## Proteins of human rheumatoid arthritis synovial fibroblasts transfected with a control microRNA (rows 1–180 of 360)

Fibroblast-like synoviocytes were grown from the synovium of people with rheumatoid arthritis. These cells line the joint and, in this disease, become invasive and inflammatory. The cells were transfected with a non-targeting negative control microRNA and their whole-cell proteins were measured by label-free SWATH mass spectrometry.

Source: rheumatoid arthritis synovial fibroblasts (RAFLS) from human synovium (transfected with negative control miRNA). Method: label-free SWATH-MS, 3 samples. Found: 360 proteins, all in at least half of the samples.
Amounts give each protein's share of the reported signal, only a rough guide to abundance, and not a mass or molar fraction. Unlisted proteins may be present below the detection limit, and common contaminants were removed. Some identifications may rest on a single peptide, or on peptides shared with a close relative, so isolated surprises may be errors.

rank,gene,abundance (ppm)
1,VIM,290000
2,GAPDH,55000
3,PKM,44000
4,EEF1A1,39000
5,ANXA5,35000
6,ENO1,29000
7,LDHA,24000
8,ANXA2,17000
9,HSPA8,17000
10,ALDOA,15000
11,PPIA,14000
12,PFN1,14000
13,TPM4,13000
14,TPI1,12000
15,TUBB,11000
16,HSPA5,10000
17,EEF2,9500
18,PRDX1,9300
19,P4HB,8900
20,AHNAK,8800
21,PDIA3,8000
22,FLNA,7800
23,ANXA1,7500
24,MSN,7300
25,TUBA1B,6700
26,LGALS1,6600
27,PPIB,6500
28,MYH9,6400
29,ATP5F1B,6400
30,PGK1,6400
31,TAGLN2,5600
32,ANPEP,5100
33,CAVIN1,4800
34,MYL6,4800
35,AKR1C1,4700
36,UGDH,4700
37,CFL1,4500
38,TXN,4400
39,EIF4A1,4400
40,HSP90B1,4300
41,SERPINH1,4000
42,RNH1,3900
43,TLN1,3700
44,PDIA6,3700
45,HSP90AA1,3700
46,ANXA6,3700
47,TAGLN,3500
48,MIF,3500
49,HSP90AB1,3300
50,TNC,3300
51,ATP5F1A,3300
52,CALR,3200
53,CD44,3000
54,H1-3,2900
55,CLTC,2900
56,LMNA,2800
57,CTSD,2800
58,ACTN4,2700
59,LDHB,2700
60,ITGB1,2700
61,HSPB1,2600
62,RTN4,2600
63,PLEC,2500
64,CYB5R3,2500
65,RPLP2,2200
66,EEF1G,2200
67,CALU,2100
68,HSPD1,2100
69,YWHAZ,2000
70,COL6A3,1900
71,HSPE1,1900
72,PGAM1,1800
73,RPSA,1800
74,CAPG,1800
75,HNRNPK,1700
76,NME1-NME2,1700
77,STAT1,1600
78,PLIN3,1600
79,RPLP0,1600
80,HNRNPA2B1,1500
81,RPS27A,1500
82,PRDX5,1400
83,TUBB4B,1400
84,VCP,1400
85,EEF1D,1300
86,LGALS3,1300
87,NNMT,1300
88,RPS3,1300
89,MYL12A,1300
90,ACTR3,1300
91,THY1,1200
92,SEC22B,1200
93,DSTN,1200
94,HNRNPA1,1100
95,FSCN1,1100
96,SOD2,1100
97,YWHAQ,1100
98,CANX,1100
99,CBR1,1100
100,PFKP,1100
101,MDH2,1100
102,HSPA9,1000
103,GSN,1000
104,DPYSL2,990
105,TMEM43,940
106,SET,940
107,PRDX3,930
108,HNRNPH1,930
109,SLC25A5,920
110,E9PNW4,920
111,DDX39A,900
112,AK1,890
113,CTSB,870
114,YWHAG,870
115,MDH1,850
116,YWHAE,840
117,DPP4,830
118,RACK1,820
119,ARF4,800
120,RPS4X,790
121,RCN3,770
122,ARPC5,760
123,RPN1,720
124,IDH1,710
125,TXNDC5,710
126,GANAB,690
127,ACTN1,690
128,RPS2,680
129,S100A4,680
130,VAT1,670
131,DDOST,660
132,SQOR,660
133,SYPL1,650
134,RPL30,640
135,GSTP1,610
136,VCL,610
137,PAFAH1B2,610
138,EEF1B2,610
139,PTMS,600
140,CALD1,590
141,CKAP4,590
142,CSTB,590
143,SOD1,580
144,RPL11,570
145,ATP6V1A,560
146,RAB7A,560
147,BASP1,560
148,ISG15,550
149,RPS3A,550
150,EHD2,540
151,PCBP1,540
152,TGFBI,520
153,HK1,520
154,GDI2,510
155,HSPA1B,510
156,PCYOX1,490
157,CLIC1,480
158,HNRNPC,480
159,TCP1,480
160,PABPC1,480
161,AKR1C2,470
162,NQO1,460
163,HLA-B,450
164,MYOF,440
165,PDLIM5,440
166,FKBP10,430
167,AKR1B1,420
168,FN1,420
169,PEA15,400
170,UBA1,390
171,FBLN1,390
172,NACA,380
173,CSRP1,380
174,PGRMC1,380
175,ETF1,370
176,H7C0C1,370
177,GBA,360
178,PNP,350
179,CAPZA1,340
180,ARPC1B,340

Vimentin, the typical intermediate filament of mesenchymal cells, leads the list by a wide margin, followed by glycolytic enzymes, annexins and translation factors. Collagen-processing and ER folding proteins (SERPINH1, P4HB, PPIB, HSPA5) and the matrix glycoprotein tenascin C fit cells that secrete extracellular matrix. Aminopeptidase N (ANPEP, also called CD13) is a known surface marker of synovial fibroblasts. The extracted proteins were pooled before analysis, so the replicates are likely repeat measurements of a pooled sample and may not capture variation between donors or cultures.